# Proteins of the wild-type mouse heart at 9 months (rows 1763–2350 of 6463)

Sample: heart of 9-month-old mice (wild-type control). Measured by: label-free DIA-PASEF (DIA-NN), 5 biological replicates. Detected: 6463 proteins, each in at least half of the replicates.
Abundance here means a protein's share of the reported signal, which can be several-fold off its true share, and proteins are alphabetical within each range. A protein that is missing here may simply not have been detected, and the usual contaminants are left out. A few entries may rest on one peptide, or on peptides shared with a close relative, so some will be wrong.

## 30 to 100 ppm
2310061I04Rik, RIKEN cDNA 2310061I04 gene
Aars2, Alanine--tRNA ligase, mitochondrial
Abcb4, Phosphatidylcholine translocator ABCB4
Abcc6, ATP-binding cassette sub-family C member 6
Abcf2, ATP-binding cassette sub-family F member 2
Abhd10, Palmitoyl-protein thioesterase ABHD10, mitochondrial
Acss2, Acetyl-coenzyme A synthetase, cytoplasmic
Actl6a, Actin-like protein 6A
Adamtsl5, ADAMTS-like 5
Add1, Alpha-adducin
Add3, Gamma-adducin
Adprh, ADP-ribosylhydrolase ARH1
Afg3l1, Mitochondrial inner membrane m-AAA protease component AFG3L1
Ahcyl1, S-adenosylhomocysteine hydrolase-like protein 1
Aimp2, Aminoacyl tRNA synthase complex-interacting multifunctional protein 2
Aldh1l2, Mitochondrial 10-formyltetrahydrofolate dehydrogenase
Ampd3, AMP deaminase 3
Ankh, Mineralization regulator ANKH
Ankrd1, Ankyrin repeat domain-containing protein 1
Aox1, Aldehyde oxidase 1
Ap3d1, AP-3 complex subunit delta-1
Apex1, DNA repair nuclease/redox regulator APEX1
Api5, Apoptosis inhibitor 5
Arhgap1, Rho GTPase-activating protein 1
Arhgef1, Rho guanine nucleotide exchange factor 1
Arhgef12, Rho guanine nucleotide exchange factor 12
Arhgef2, Rho guanine nucleotide exchange factor 2
Arhgef7, Rho guanine nucleotide exchange factor 7
Arl3, ADP-ribosylation factor-like protein 3
Armc1, Armadillo repeat-containing protein 1
Atl3, Atlastin-3
Atm, Serine-protein kinase ATM
Atp13a1, Endoplasmic reticulum transmembrane helix translocase
Atp2a3, Sarcoplasmic/endoplasmic reticulum calcium ATPase 3
Atp6v1c1, V-type proton ATPase subunit C 1
Atp8a1, Phospholipid-transporting ATPase IA
Atpaf2, ATP synthase mitochondrial F1 complex assembly factor 2
Atxn10, Ataxin-10
Atxn2, Ataxin-2
Azgp1, Zinc-alpha-2-glycoprotein
Bag2, BAG family molecular chaperone regulator 2
Bicd2, Protein bicaudal D homolog 2
Bnip1, Vesicle transport protein SEC20
Cacna1c, Voltage-dependent L-type calcium channel subunit alpha-1C
Cacna1s, Voltage-dependent L-type calcium channel subunit alpha-1S
Camk1, Calcium/calmodulin-dependent protein kinase type 1
Cavin3, Caveolae-associated protein 3
Cd200, OX-2 membrane glycoprotein
Cd2ap, CD2-associated protein
Cd300lg, CMRF35-like molecule 9
Cd34, Hematopoietic progenitor cell antigen CD34
Cd81, CD81 antigen
Cd93, Complement component C1q receptor
Cdc37, Hsp90 co-chaperone Cdc37
Cdc42bpb, Serine/threonine-protein kinase MRCK beta
Cdh5, Cadherin-5
Cdv3, Protein CDV3
Celf2, CUGBP Elav-like family member 2
Cenpv, Centromere protein V
Cfi, Complement factor I
Chchd10, CHCH domain-containing protein
Chchd2, Coiled-coil-helix-coiled-coil-helix domain-containing protein 2
Chchd4, Mitochondrial intermembrane space import and assembly protein 40
Chmp4b, Charged multivesicular body protein 4b
Chordc1, Cysteine and histidine-rich domain-containing protein 1
Ciapin1, Anamorsin
Cit, Citron Rho-interacting kinase
Clic5, Chloride intracellular channel protein 5
Clptm1, Putative lipid scramblase CLPTM1
Cmtr1, Cap-specific mRNA (nucleoside-2'-O-)-methyltransferase 1
Cnot1, CCR4-NOT transcription complex subunit 1
Cnrip1, CB1 cannabinoid receptor-interacting protein 1
Coa3, Cytochrome c oxidase assembly factor 3 homolog, mitochondrial
Coa7, Cytochrome c oxidase assembly factor 7
Cops3, COP9 signalosome complex subunit 3
Cops6, COP9 signalosome complex subunit 6
Coq4, Ubiquinone biosynthesis protein COQ4 homolog, mitochondrial
Coro1a, Coronin-1A
Coro1c, Coronin-1C
Coro7, Coronin-7
Cotl1, Coactosin-like protein
Cox15, Heme A synthase COX15
Cpne1, Copine-1
Cpne3, Copine-3
Cpq, Carboxypeptidase Q
Crocc, Rootletin
Csnk2b, Casein kinase II subunit beta
Ctps1, CTP synthase 1
Ctsa, Lysosomal protective protein
Cyp2b9, Cytochrome P450 2B9
Cyp2d26, Cytochrome P450 2D26
Dad1, Dolichyl-diphosphooligosaccharide--protein glycosyltransferase subunit DAD1
Dbnl, Drebrin-like protein
Dcaf11, DDB1- and CUL4-associated factor 11
Dcps, m7GpppX diphosphatase
Dctn3, Dynactin subunit 3
Ddah2, Putative hydrolase DDAH2
Ddx19a, ATP-dependent RNA helicase DDX19A
Ddx21, Nucleolar RNA helicase 2
Ddx23, Probable ATP-dependent RNA helicase DDX23
Ddx46, Probable ATP-dependent RNA helicase DDX46
Decr2, Peroxisomal 2,4-dienoyl-CoA reductase [(3E)-enoyl-CoA-producing]
Dennd4c, DENN domain-containing protein 4C
Dhrs7b, Dehydrogenase/reductase SDR family member 7B
Dhx15, ATP-dependent RNA helicase DHX15
Diaph1, Protein diaphanous homolog 1
Dmgdh, Dimethylglycine dehydrogenase, mitochondrial
Dmtn, Dematin
Dnaja1, DnaJ homolog subfamily A member 1
Dnajb11, DnaJ homolog subfamily B member 11
Dnajc13, DnaJ heat shock protein family (Hsp40) member C13
Dnajc28, DnaJ homolog subfamily C member 28
Dpp9, Dipeptidyl peptidase 9
Drg2, Developmentally-regulated GTP-binding protein 2
Dsc2, Desmocollin-2
Dtymk, Thymidylate kinase
Edc4, Enhancer of mRNA-decapping protein 4
Egln1, Egl nine homolog 1
Eif2s2, Eukaryotic translation initiation factor 2 subunit 2
Eif3g, Eukaryotic translation initiation factor 3 subunit G
Eif3h, Eukaryotic translation initiation factor 3 subunit H
Eif3j1/Eif3j2, Eukaryotic translation initiation factor 3 subunit J-A
Eif4a3, Eukaryotic initiation factor 4A-III
Elavl1, ELAV-like protein 1
Elp1, Elongator complex protein 1
Emd, Emerin
Emilin1, EMILIN-1
Enah, Protein enabled homolog
Ensa, Alpha-endosulfine
Epb42, Protein 4.2
Epg5, Ectopic P granules protein 5 homolog
Eps15, Epidermal growth factor receptor substrate 15
Erc1, ELKS/Rab6-interacting/CAST family member 1
Erp29, Endoplasmic reticulum resident protein 29
Esyt2, Extended synaptotagmin-2
Exoc4, Exocyst complex component 4
Exoc7, Exocyst complex component 7
Fabp1, Fatty acid-binding protein, liver
Fbl, rRNA 2'-O-methyltransferase fibrillarin
Fbp1, Fructose-1,6-bisphosphatase 1
Fbxo40, F-box only protein 40
Fbxo9, F-box only protein 9
Fermt3, Fermitin family homolog 3
Fitm1, Fat storage-inducing transmembrane protein 1
Flii, Protein flightless-1 homolog
Fmnl1, Formin-like protein 1
Fmo5, Flavin-containing monooxygenase 5
G3bp2, Ras GTPase-activating protein-binding protein 2
Gaa, Lysosomal alpha-glucosidase
Gadd45gip1, Large ribosomal subunit protein mL64
Galk1, Galactokinase
Galt, Galactose-1-phosphate uridylyltransferase
Gapvd1, GTPase-activating protein and VPS9 domain-containing protein 1
Gatc, Glutamyl-tRNA(Gln) amidotransferase subunit C, mitochondrial
Gbp9, cDNA sequence BC057170
Gcat, 2-amino-3-ketobutyrate coenzyme A ligase, mitochondrial
Gclc, Glutamate--cysteine ligase catalytic subunit
Gclm, Glutamate--cysteine ligase regulatory subunit
Gcsh, Glycine cleavage system H protein, mitochondrial
Gfus, GDP-L-fucose synthase
Ghitm, Growth hormone-inducible transmembrane protein
Gmppb, Mannose-1-phosphate guanylyltransferase catalytic subunit beta
Gna13, Guanine nucleotide-binding protein subunit alpha-13
Gorasp2, Golgi reassembly-stacking protein 2
Gphn, Gephyrin
Gpld1, Phosphatidylinositol-glycan-specific phospholipase D
Gripap1, GRIP1-associated protein 1
Gsk3b, Glycogen synthase kinase-3 beta
Gstm7, Glutathione S-transferase Mu 7
Gtf2i, General transcription factor II-I
Gucy1b1, Guanylate cyclase soluble subunit beta-1
Guf1, Translation factor Guf1, mitochondrial
Guk1, Guanylate kinase
H2-K1, H-2 class I histocompatibility antigen, K-B alpha chain
Hars2, Histidine--tRNA ligase, mitochondrial
Hax1, HCLS1-associated protein X-1
Hbat1, Alpha-globin
Hcfc1, Host cell factor 1
Hdhd5, Haloacid dehalogenase-like hydrolase domain-containing 5
Hebp1, Heme-binding protein 1
Herc4, Probable E3 ubiquitin-protein ligase HERC4
Hexb, Beta-hexosaminidase subunit beta
Hgh1, Protein HGH1 homolog
Hint3, Adenosine 5'-monophosphoramidase HINT3
Hmgn5, High mobility group nucleosome-binding domain-containing protein 5
Hnrnpa0, Heterogeneous nuclear ribonucleoprotein A0
Hnrnpf, Heterogeneous nuclear ribonucleoprotein F
Hnrnpll, Heterogeneous nuclear ribonucleoprotein L-like
Hnrnpul1, Heterogeneous nuclear ribonucleoprotein U-like protein 1
Hook3, Protein Hook homolog 3
Hprt1, Hypoxanthine-guanine phosphoribosyltransferase
Hsd11b1, 11-beta-hydroxysteroid dehydrogenase 1
Hspa1b/Hspa1a, Heat shock 70 kDa protein 1B
Hspa2, Heat shock-related 70 kDa protein 2
Hspb3, Heat shock protein beta-3
Htatip2, Protein HTATIP2
Iah1, Isoamyl acetate-hydrolyzing esterase 1 homolog
Igbp1, Immunoglobulin-binding protein 1
Insr, Insulin receptor
Iscu, Iron-sulfur cluster assembly enzyme ISCU
Isoc2a, Isochorismatase domain-containing protein 2A
Isyna1, Inositol-3-phosphate synthase 1
Itga5, Integrin alpha-5
Itsn1, Intersectin-1
Ivns1abp, Influenza virus NS1A-binding protein homolog
Kank2, KN motif and ankyrin repeat domain-containing protein 2
Kank3, KN motif and ankyrin repeat domain-containing protein 3
Kcnj11, ATP-sensitive inward rectifier potassium channel 11
Kctd12, BTB/POZ domain-containing protein KCTD12
Khdrbs1, KH domain-containing, RNA-binding, signal transduction-associated protein 1
Kif13b, Kinesin family member 13B
Kif18b, Kinesin-like protein KIF18B
Klhl31, Kelch-like protein 31
Klhl40, Kelch-like protein 40
Kpna4, Importin subunit alpha-3
Kpna6, Importin subunit alpha-7
Krt18, Keratin, type I cytoskeletal 18
Krt8, Keratin, type II cytoskeletal 8
Lactb2, Endoribonuclease LACTB2
Larp1, La-related protein 1
Lbr, Delta(14)-sterol reductase LBR
Lcmt1, Leucine carboxyl methyltransferase 1
Lmcd1, LIM and cysteine-rich domains protein 1
Lmf1, Lipase maturation factor 1
Lnpk, Endoplasmic reticulum junction formation protein lunapark
Lpp, Lipoma-preferred partner homolog
Lrba, Lipopolysaccharide-responsive and beige-like anchor protein
Lrrc10, Leucine-rich repeat-containing protein 10
Lrrc59, Leucine-rich repeat-containing protein 59
Lsmem2, Leucine-rich single-pass membrane protein 2
Luc7l2, Putative RNA-binding protein Luc7-like 2
Lyn, Tyrosine-protein kinase Lyn
Lypla2, Acyl-protein thioesterase 2
Macroh2a2, Core histone macro-H2A.2
Manf, Mesencephalic astrocyte-derived neurotrophic factor
Map7d1, MAP7 domain-containing protein 1
Mapk8, Stress-activated protein kinase JNK
Mapkapk2, MAP kinase-activated protein kinase 2
Marchf6, E3 ubiquitin-protein ligase MARCHF6
Mat1a, S-adenosylmethionine synthase isoform type-1
Mavs, Mitochondrial antiviral-signaling protein
Mcam, Cell surface glycoprotein MUC18
Mcat, Malonyl-CoA-acyl carrier protein transacylase, mitochondrial
Mesd, LRP chaperone MESD
Mff, Mitochondrial fission factor
Mfn2, Mitofusin-2
Mien1, Migration and invasion enhancer 1
Mmrn2, Multimerin-2
Mpp1, 55 kDa erythrocyte membrane protein
Mrpl1, Large ribosomal subunit protein uL1m
Mrpl16, Large ribosomal subunit protein uL16m
Mrpl19, Large ribosomal subunit protein bL19m
Mrpl22, Large ribosomal subunit protein uL22m
Mrpl24, Large ribosomal subunit protein uL24m
Mrpl28, Large ribosomal subunit protein bL28m
Mrpl40, Large ribosomal subunit protein mL40
Mrpl43, Large ribosomal subunit protein mL43
Mrpl44, Large ribosomal subunit protein mL44
Mrpl46, Large ribosomal subunit protein mL46
Mrpl53, Large ribosomal subunit protein mL53
Mrpl9, Large ribosomal subunit protein bL9m
Mrps10, Small ribosomal subunit protein uS10m
Mrps2, Small ribosomal subunit protein uS2m
Mrps30, Large ribosomal subunit protein mL65
Mrps35, Small ribosomal subunit protein mS35
Msi2, RNA-binding protein Musashi homolog 2
Mtarc2, Mitochondrial amidoxime reducing component 2
Mtres1, Mitochondrial transcription rescue factor 1
Mybbp1a, Myb-binding protein 1A
Mycbp, c-Myc-binding protein
Myo1b, Unconventional myosin-Ib
Myo1d, Unconventional myosin-Id
Myo6, Unconventional myosin-VI
Myof, Myoferlin
Naa25, N-alpha-acetyltransferase 25, NatB auxiliary subunit
Naalad2, N-acetylated-alpha-linked acidic dipeptidase 2
Naga, Alpha-N-acetylgalactosaminidase
Nagk, N-acetyl-D-glucosamine kinase
Nars2, Asparaginyl-tRNA synthetase
Nasp, Nuclear autoantigenic sperm protein
Nbas, Neuroblastoma amplified sequence
Nckap1, Nck-associated protein 1
Ncln, BOS complex subunit NCLN
Ndrg1, Protein NDRG1
Nek7, Serine/threonine-protein kinase Nek7
Nenf, Neudesin
Niban1, Protein Niban 1
Nln, Neurolysin, mitochondrial
Nme3, Nucleoside diphosphate kinase 3
Nmt1, Glycylpeptide N-tetradecanoyltransferase 1
Nono, Non-POU domain-containing octamer-binding protein
Nop56, Nucleolar protein 56
Nsun2, RNA cytosine C(5)-methyltransferase NSUN2
Nubpl, Iron-sulfur cluster transfer protein NUBPL
Nudt12, NAD-capped RNA hydrolase NUDT12
Nudt13, NAD(P)H pyrophosphatase NUDT13, mitochondrial
Nudt19, Acyl-coenzyme A diphosphatase NUDT19
Nudt9, ADP-ribose pyrophosphatase, mitochondrial
Nup155, Nuclear pore complex protein Nup155
Nup205, Nucleoporin 205
Nup93, Nuclear pore complex protein Nup93
Nup98, Nuclear pore complex protein Nup98-Nup96
Obsl1, Obscurin-like protein 1
Ogn, Mimecan
Oma1, Metalloendopeptidase OMA1, mitochondrial
Orm1, Alpha-1-acid glycoprotein 1
Ostf1, Osteoclast-stimulating factor 1
Otud4, OTU domain-containing protein 4
Oxa1l, Mitochondrial inner membrane protein OXA1L
Pacs1, Phosphofurin acidic cluster sorting protein 1
Paip1, Polyadenylate-binding protein-interacting protein 1
Palm, Paralemmin-1
Pam16, Mitochondrial import inner membrane translocase subunit TIM16
Papln, Papilin
Parl, Presenilin-associated rhomboid-like protein, mitochondrial
Parp1, Poly [ADP-ribose] polymerase 1
Pcbd2, Pterin-4-alpha-carbinolamine dehydratase 2
Pcbp2, Poly(rC)-binding protein 2
Pcna, Proliferating cell nuclear antigen
Pcyt1a, Choline-phosphate cytidylyltransferase A
Pcyt2, Ethanolamine-phosphate cytidylyltransferase
Pdcd10, Programmed cell death protein 10
Pdcd5, Programmed cell death protein 5
Pdlim4, PDZ and LIM domain protein 4
Pdlim7, PDZ and LIM domain protein 7
Pdxk, Pyridoxal kinase
Pecam1, Platelet endothelial cell adhesion molecule
Pepd, Xaa-Pro dipeptidase
Pfas, Phosphoribosylformylglycinamidine synthase
Pfkfb2, 6-phosphofructo-2-kinase/fructose-2,6-bisphosphatase 2
Pgm2, Phosphopentomutase
Pgm3, Phosphoacetylglucosamine mutase
Phldb1, Pleckstrin homology-like domain family B member 1
Pigs, GPI-anchor transamidase component PIGS
Pin1, Peptidyl-prolyl cis-trans isomerase NIMA-interacting 1
Pip4k2c, Phosphatidylinositol 5-phosphate 4-kinase type-2 gamma
Pm20d1, N-fatty-acyl-amino acid synthase/hydrolase PM20D1
Pnn, Pinin
Pnpla8, Calcium-independent phospholipase A2-gamma
Pnpo, Pyridoxine-5'-phosphate oxidase
Podxl, Podocalyxin
Pon1, Serum paraoxonase/arylesterase 1
Popdc1, Popeye domain-containing protein 1
Ppat, Amidophosphoribosyltransferase
Ppcs, Phosphopantothenate--cysteine ligase
Ppm1f, Protein phosphatase 1F
Ppme1, Protein phosphatase methylesterase 1
Ppp1r2, Protein phosphatase inhibitor 2
Ppp2r5c, Serine/threonine-protein phosphatase 2A 56 kDa regulatory subunit gamma isoform
Ppp6r1, Serine/threonine-protein phosphatase 6 regulatory subunit 1
Ppt1, Palmitoyl-protein thioesterase 1
Pptc7, Protein phosphatase PTC7 homolog
Preb, Guanine nucleotide-exchange factor SEC12
Prkaa1, 5'-AMP-activated protein kinase catalytic subunit alpha-1
Prkab1, 5'-AMP-activated protein kinase subunit beta-1
Prmt1, Protein arginine N-methyltransferase 1
Prmt5, Protein arginine N-methyltransferase 5
Prorsd1, Prolyl-tRNA synthetase associated domain-containing protein 1
Prpf19, Pre-mRNA-processing factor 19
Prps1, Ribose-phosphate pyrophosphokinase 1
Prune1, Exopolyphosphatase PRUNE1
Prune2, Protein prune homolog 2
Prxl2a, Peroxiredoxin-like 2A
Psmb6, Proteasome subunit beta type-6
Psmb7, Proteasome subunit beta type-7
Psmd14, 26S proteasome non-ATPase regulatory subunit 14
Psmd4, 26S proteasome non-ATPase regulatory subunit 4
Psmd8, 26S proteasome non-ATPase regulatory subunit 8
Ptbp1, Polypyrimidine tract-binding protein 1
Pter, N-acetyltaurine hydrolase
Ptpn6, Tyrosine-protein phosphatase non-receptor type 6
Puf60, Poly(U)-binding-splicing factor PUF60
Pxdn, Peroxidasin homolog
Pyurf, Protein preY, mitochondrial
Qki, KH domain-containing RNA-binding protein QKI
Qsox1, Sulfhydryl oxidase 1
Rab3gap1, Rab3 GTPase-activating protein catalytic subunit
Rab3gap2, Rab3 GTPase-activating protein non-catalytic subunit
Raly, RNA-binding protein Raly
Ranbp1, Ran-specific GTPase-activating protein
Rap1gds1, Rap1 GTPase-GDP dissociation stimulator 1
Rars2, Probable arginine--tRNA ligase, mitochondrial
Rbbp4, Histone-binding protein RBBP4
Rbm3, RNA-binding protein 3
Rbmx, RNA-binding motif protein, X chromosome
Rcc2, Protein RCC2
Rce1, CAAX prenyl protease 2
Rcsd1, CapZ-interacting protein
Relch, RAB11-binding protein RELCH
Rigi, Antiviral innate immune response receptor RIG-I
Rilp, Rab-interacting lysosomal protein
Rmdn3, Regulator of microtubule dynamics protein 3
Rmnd1, Required for meiotic nuclear division protein 1 homolog
Rnf114, E3 ubiquitin-protein ligase RNF114
Rnf123, E3 ubiquitin-protein ligase RNF123
Rock1, Rho-associated protein kinase 1
Rpl28, Large ribosomal subunit protein eL28
Rpl32, Large ribosomal subunit protein eL32
Rpl34, Large ribosomal subunit protein eL34
Rpl35, Large ribosomal subunit protein uL29
Rplp1, Large ribosomal subunit protein P1
Rps17, Small ribosomal subunit protein eS17
Rps26, Small ribosomal subunit protein eS26
Rrad, GTP-binding protein RAD
Rragc, Ras-related GTP-binding protein C
Ruvbl1, RuvB-like 1
Ruvbl2, RuvB-like 2
S100a11, Protein S100-A11
Sarnp, SAP domain-containing ribonucleoprotein
Sars2, Serine--tRNA ligase, mitochondrial
Sart3, Spliceosome associated factor 3, U4/U6 recycling protein
Scfd1, Sec1 family domain-containing protein 1
Sco2, Protein SCO2 homolog, mitochondrial
Sec11a, Signal peptidase complex catalytic subunit SEC11A
Sec13, Protein SEC13 homolog
Sec23ip, SEC23-interacting protein
Sec24b, SEC24 homolog B, COPII coat complex component
Sec24d, SEC24 homolog D, COPII coat complex component
Sec31b, Protein transport protein Sec31B
Septin8, Septin-8
Serpinb9, Leukocyte elastase inhibitor
Serpind1, Heparin cofactor 2
Setd3, Actin-histidine N-methyltransferase
Sf3a1, Splicing factor 3A subunit 1
Sgpl1, Sphingosine-1-phosphate lyase 1
Sgta, Small glutamine-rich tetratricopeptide repeat-containing protein alpha
Shank3, SH3 and multiple ankyrin repeat domains protein 3
Shmt1, Serine hydroxymethyltransferase, cytosolic
Sirt2, NAD-dependent protein deacetylase sirtuin-2
Skt, Sickle tail protein
Slc25a10, Mitochondrial dicarboxylate carrier
Slc25a46, Mitochondrial outer membrane protein SLC25A46
Slc25a51, Mitochondrial nicotinamide adenine dinucleotide transporter SLC25A51
Slc3a2, Amino acid transporter heavy chain SLC3A2
Slc44a2, Choline transporter-like protein 2
Slc4a3, Anion exchange protein 3
Smarca5, SWI/SNF-related matrix-associated actin-dependent regulator of chromatin subfamily A member 5
Smarcc2, SWI/SNF complex subunit SMARCC2
Smc1a, Structural maintenance of chromosomes protein 1A
Smc2, Structural maintenance of chromosomes protein 2
Smc3, Structural maintenance of chromosomes protein 3
Smchd1, Structural maintenance of chromosomes flexible hinge domain-containing protein 1
Smim8, Small integral membrane protein 8
Snap23, Synaptosomal-associated protein 23
Snca, Alpha-synuclein
Sncg, Gamma-synuclein
Sntb2, Beta-2-syntrophin
Snx1, Sorting nexin-1
Snx3, Sorting nexin-3
Son, Protein SON
Sorbs3, Vinexin
Spg21, Maspardin
Srrm2, Serine/arginine repetitive matrix protein 2
Srsf2, Serine/arginine-rich splicing factor 2
Srsf5, Serine/arginine-rich splicing factor 5
Ssb, Lupus La protein homolog
Sspn, Sarcospan
Ssr1, Translocon-associated protein subunit alpha
Ssr4, Translocon-associated protein subunit delta
Stat3, Signal transducer and activator of transcription 3
Stk24, Serine/threonine-protein kinase 24
Stoml2, Stomatin-like protein 2, mitochondrial
Strn, Striatin
Stt3b, Dolichyl-diphosphooligosaccharide--protein glycosyltransferase subunit STT3B
Stub1, E3 ubiquitin-protein ligase CHIP
Stx12, Syntaxin-12
Stxbp3, Syntaxin-binding protein 3
Sugt1, Protein SGT1 homolog
Sumo2, Small ubiquitin-related modifier 2
Surf4, Surfeit locus protein 4
Swap70, Switch-associated protein 70
Synj2bp, Synaptojanin-2-binding protein
Tcerg1, Transcription elongation regulator 1
Tesc, Calcineurin B homologous protein 3
Tfg, PB1 domain-containing protein
Tfr2, Transferrin receptor protein 2
Thnsl2, Threonine synthase-like 2
Thtpa, Thiamine-triphosphatase
Timm9, Mitochondrial import inner membrane translocase subunit Tim9
Tm9sf2, Transmembrane 9 superfamily member 2
Tmed9, Transmembrane emp24 domain-containing protein 9
Tmem11, Transmembrane protein 11, mitochondrial
Tmem135, Transmembrane protein 135
Tmem160, Transmembrane protein 160
Tmem177, Transmembrane protein 177
Tmem182, Transmembrane protein 182
Tmem38a, Trimeric intracellular cation channel type A
Tmx2, Thioredoxin-related transmembrane protein 2
Tnni3k, Serine/threonine-protein kinase TNNI3K
Tnpo1, Transportin-1
Tnpo3, Transportin-3
Tollip, Toll-interacting protein
Tomm40l, Mitochondrial import receptor subunit TOM40B
Tomm5, Mitochondrial import receptor subunit TOM5 homolog
Top1, DNA topoisomerase 1
Tpm2, Tpm2 protein
Trak1, Trafficking kinesin-binding protein 1
Trappc3, Trafficking protein particle complex subunit 3
Trappc8, Trafficking protein particle complex 8
Triap1, TP53-regulated inhibitor of apoptosis 1
Trip12, E3 ubiquitin-protein ligase TRIP12
Trmt44, Probable tRNA (uracil-O(2)-)-methyltransferase
Tsn, Translin
Ttc19, Tetratricopeptide repeat protein 19, mitochondrial
Tubb2a, Tubulin beta-2A chain
Txndc12, Thioredoxin domain-containing protein 12
Txndc5, Thioredoxin domain-containing protein 5
Uba6, Ubiquitin-like modifier-activating enzyme 6
Uba7, Ubiquitin-like modifier-activating enzyme 7
Ubap2l, Ubiquitin-associated protein 2-like
Ube2d3, Ubiquitin-conjugating enzyme E2 D3
Ube2i, SUMO-conjugating enzyme UBC9
Ubl4a, Ubiquitin-like protein 4A
Ubtf, Nucleolar transcription factor 1
Uchl1, Ubiquitin carboxyl-terminal hydrolase isozyme L1
Uchl5, Ubiquitin carboxyl-terminal hydrolase isozyme L5
Ufl1, E3 UFM1-protein ligase 1
Uqcc1, Ubiquinol-cytochrome c reductase complex assembly factor 1
Urod, Uroporphyrinogen decarboxylase
Vamp3, Vesicle-associated membrane protein 3
Vldlr, Very low-density lipoprotein receptor
Vps13d, Vacuolar protein sorting 13D
Vps35l, VPS35 endosomal protein-sorting factor-like
Vti1b, Vesicle transport through interaction with t-SNAREs homolog 1B
Vwa1, von Willebrand factor A domain-containing protein 1
Vwf, von Willebrand factor
Xpo7, Exportin-7
Ybx3, Y-box-binding protein 3
Ykt6, Synaptobrevin homolog YKT6
Zmpste24, CAAX prenyl protease 1 homolog
Zzef1, Zinc finger ZZ-type and EF-hand domain-containing protein 1

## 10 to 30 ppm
Aak1, AP2-associated protein kinase 1
Alpk3, Alpha-protein kinase 3
Aprt, Adenine phosphoribosyltransferase
Asb2, Ankyrin repeat and SOCS box protein 2
Baz1b, Tyrosine-protein kinase BAZ1B
Ccdc51, Mitochondrial potassium channel
Ces1f, Carboxylesterase 1F
Chchd6, MICOS complex subunit Mic25
Chchd7, Coiled-coil-helix-coiled-coil-helix domain-containing protein 7
Cuta, Protein CutA
Fam114a2, Protein FAM114A2
Gatb, Glutamyl-tRNA(Gln) amidotransferase subunit B, mitochondrial
Ggct, Gamma-glutamylcyclotransferase
Golga3, Golgin subfamily A member 3
Gpsm1, G-protein-signaling modulator 1
Hdac1, Histone deacetylase 1
Helz2, 3'-5' exoribonuclease HELZ2
Hgs, Hepatocyte growth factor-regulated tyrosine kinase substrate
Hnrnpdl, Heterogeneous nuclear ribonucleoprotein D-like
Homer1, Homer protein homolog 1
Igkv6-15, Immunoglobulin kappa variable 6-15
Itih3, Inter-alpha-trypsin inhibitor heavy chain H3
Lims1, LIM and senescent cell antigen-like-containing domain protein 1
Lrrc39, Leucine-rich repeat-containing protein 39
Manba, Beta-mannosidase
Mat2b, Methionine adenosyltransferase 2 subunit beta
Mcu, Calcium uniporter protein, mitochondrial
Mical1, [F-actin]-monooxygenase MICAL1
Mogs, Mannosyl-oligosaccharide glucosidase
Mrps28, Small ribosomal subunit protein bS1m
Mta2, Metastasis-associated protein MTA2
Nes, Nestin
Nisch, Nischarin
Osbpl1a, Oxysterol-binding protein-related protein 1
Pafah1b2, Platelet-activating factor acetylhydrolase IB subunit alpha2
Pcm1, Pericentriolar material 1 protein
Pdp2, [Pyruvate dehydrogenase [acetyl-transferring]]-phosphatase 2, mitochondrial
Pea15, Astrocytic phosphoprotein PEA-15
Pex14, Peroxisomal membrane protein PEX14
Plcg2, 1-phosphatidylinositol 4,5-bisphosphate phosphodiesterase gamma-2
Pnkp, Bifunctional polynucleotide phosphatase/kinase
Prkab2, 5'-AMP-activated protein kinase subunit beta-2
Prpsap2, Phosphoribosyl pyrophosphate synthase-associated protein 2
Rbm8a, RNA-binding protein 8A
Rcc1, Regulator of chromosome condensation
Rps15, Small ribosomal subunit protein uS19
Safb, Scaffold attachment factor B1
Safb2, Scaffold attachment factor B2
Sbds, Ribosome maturation protein SBDS
Set, Protein SET
Snrpa1, U2 small nuclear ribonucleoprotein A'
Snrpn, Small nuclear ribonucleoprotein-associated protein N
Spcs2, Signal peptidase complex subunit 2
Tbc1d4, TBC1 domain family member 4
Uba3, NEDD8-activating enzyme E1 catalytic subunit
Virma, Protein virilizer homolog
Wdr37, WD repeat-containing protein 37